## Cyclin-dependent kinase 5 (Cdk5) in Rattus norvegicus [Q03114]

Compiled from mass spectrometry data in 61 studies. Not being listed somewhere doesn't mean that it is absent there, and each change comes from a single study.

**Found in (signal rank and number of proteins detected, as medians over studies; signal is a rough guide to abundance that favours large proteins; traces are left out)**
* lateral septum; no. 500 of 3800 (1 study)
* cerebellar white matter; no. 680 of 4900 (1 study)
* cerebellum molecular layer; no. 810 of 5100 (1 study)
* trigeminal ganglion; no. 830 of 4800 (1 study)
* frontal cortex; no. 940 of 5800 (2 studies, 820 to 1100)
* spinal cord; no. 1000 of 5500 (4 studies, 680 to 1800)
* cerebral cortex; no. 890 of 3900 (1 study)
* INS-1E cells; no. 1500 of 10000 (1 study)
* neocortex; no. 1000 of 3300 (1 study)
* hippocampus; no. 1200 of 4200 (10 studies, middle half 950 to 1400)
* PC12 cells; no. 1100 of 3600 (3 studies, 710 to 2200)
* spleen; no. 990 of 2600 (1 study)
* medial prefrontal cortex; no. 1300 of 4500 (1 study)
* cortical neurons; no. 1200 of 3300 (2 studies, 1100 to 1400)
* brain; no. 1300 of 3200 (9 studies, middle half 1100 to 1500)
* medial amygdala; no. 1500 of 4500 (1 study)
* nucleus accumbens; no. 1800 of 5900 (2 studies, 1200 to 2300)
* visual cortex; no. 1000 of 1900 (1 study)
* cultured neuronal cells; no. 1900 of 6300 (1 study)
* neurointermediate lobe of pituitary; no. 2000 of 7400 (2 studies, 1900 to 2100)
* kidney; no. 2200 of 7300 (3 studies, 1300 to 3500)
* spinal dorsal horn; no. 1100 of 1700 (1 study)
* INS-1 832/13 cells; no. 1600 of 3200 (1 study)
* cardiomyocyte-neuron co-culture; no. 1600 of 2500 (1 study)
* INS-1 cells; no. 2300 of 5000 (1 study)
* prostate; no. 2100 of 3900 (1 study)
* cardiac fibroblasts; no. 1800 of 2800 (1 study)
* RCS cells; no. 2000 of 3400 (1 study)
* Sertoli cells; no. 2400 of 4400 (1 study)
* cardiomyocytes; no. 2400 of 4200 (2 studies, 2000 to 2700)
* astrocytes; no. 2200 of 3700 (1 study)
* R28 cells; no. 2400 of 4200 (1 study)
* lung; no. 3100 of 6400 (2 studies, 960 to 5300)
* NR8383 cells; no. 3300 of 6000 (1 study)
* right ventricle; no. 3200 of 5300 (1 study)
* right atrium; no. 3400 of 5700 (1 study)
* left ventricle; no. 3300 of 5400 (1 study)
* left atrium; no. 3400 of 5600 (1 study)
* liver; no. 3300 of 4900 (2 studies, 1700 to 4900)
* heart primordium; no. 4000 of 7200 (1 study)
* primitive heart tube; no. 4100 of 7100 (1 study)
* heart; no. 4100 of 6500 (2 studies, 3800 to 4500)
* kidney tubules; no. 4000 of 5900 (1 study)

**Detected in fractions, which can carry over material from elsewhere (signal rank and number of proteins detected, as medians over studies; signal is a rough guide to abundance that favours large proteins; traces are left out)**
* INS-1E cells, cytoplasm; no. 660 of 6800 (1 study)
* brain, synaptic vesicles; no. 580 of 3200 (1 study)
* frontal cortex, synaptosomes; no. 1100 of 6700 (1 study)

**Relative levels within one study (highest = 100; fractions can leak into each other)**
* brain 100, lung 20, spleen 18, testis 16, down to heart 8
* fractions of INS-1E cells: cytoplasm 100, whole 30, nucleus 10, membranes 6

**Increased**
* membrane-enriched fraction of rat L6 myoblast cell line differentiated into myotubes | 7-day myotubes vs undifferentiated myoblasts | 1.4x (n=3)

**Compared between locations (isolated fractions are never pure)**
* Rattus norvegicus INS-1E cells | cytoplasm vs total lysate | 2.6x higher (n=3)
* Rattus norvegicus INS-1E cells | membrane fraction vs total lysate | 5.6x lower (n=3)
* Rattus norvegicus INS-1E cells | nucleus vs total lysate | 3.1x lower (n=3)
* Rattus norvegicus | liver vs brain | 11x lower (n=8, technical repeats)